== Large ribosomal subunit protein eL43 (RpL37A), Drosophila melanogaster ==

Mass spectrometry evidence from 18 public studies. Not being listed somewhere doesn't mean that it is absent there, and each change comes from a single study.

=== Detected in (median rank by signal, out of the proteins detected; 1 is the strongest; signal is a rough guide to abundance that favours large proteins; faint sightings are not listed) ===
midgut — rank 360 of 2400 (1 study)
testis — rank 560 of 5700 (1 study)
male accessory gland — rank 300 of 1500 (1 study)
S2 cells — rank 480 of 1400 (1 study)
trachea — rank 370 of 700 (1 study)
S2 cells (Drosophila melanogaster with Cricket paralysis virus) — rank 550 of 1400 (1 study)
female reproductive tract — rank 730 of 1700 (1 study)
whole body — rank 1500 of 4900 (2 studies, 910 to 2100)
head — rank 1500 of 4600 (4 studies, 190 to 4000)
prepupa — rank 2000 of 6900 (1 study)
flight muscle — rank 1200 of 2200 (1 study)
S2R+ cells — rank 2300 of 4200 (1 study)

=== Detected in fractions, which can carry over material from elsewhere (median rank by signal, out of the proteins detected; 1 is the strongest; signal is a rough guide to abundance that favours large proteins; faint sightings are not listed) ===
embryo, nucleus — rank 76 of 3600 (1 study)
S2 cells, lipid droplets — rank 210 of 4100 (1 study)
L2-4 cells, membranes — rank 560 of 3900 (1 study)
Kc167 cells, nucleus — rank 540 of 3600 (1 study)
L2-4 cells, final pellet — rank 570 of 3300 (1 study)
L2-4 cells, soluble nuclear extract — rank 700 of 3800 (1 study)
L2-4 cells, cytoplasm — rank 880 of 3300 (1 study)

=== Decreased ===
Drosophila melanogaster prepupae; Lsp2 knockdown vs control: 1.8-fold (n=6)

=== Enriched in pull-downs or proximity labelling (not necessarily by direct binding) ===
NeutrAvidin pull-downs of biotinylated proteins from fat body of Drosophila melanogaster larvae 6 h after wing imaginal disc ablation; Golgi Mgat2-TurboID vs cytosolic V5-TurboID labeling: 3.3-fold (n=3)
NeutrAvidin pull-downs of biotinylated proteins from fat body of Drosophila melanogaster larvae 6 h after wing imaginal disc ablation; ER BirA*G3-ER vs cytosolic V5-TurboID labeling: 4.6-fold (n=3)
NeutrAvidin pull-downs of biotinylated proteins from fat body of Drosophila melanogaster larvae 0 h after wing imaginal disc ablation; Golgi Mgat2-TurboID vs cytosolic V5-TurboID labeling: 4.6-fold (n=3)
NeutrAvidin pull-downs of biotinylated proteins from fat body of Drosophila melanogaster larvae 0 h after wing imaginal disc ablation; ER BirA*G3-ER vs cytosolic V5-TurboID labeling: 7-fold (n=3)
GFP-trap pull-downs from Drosophila S2R+ cells; Myc-GFP-Hakai short pull-down vs Myc-GFP alone: quantified only in Hakai short (n=2)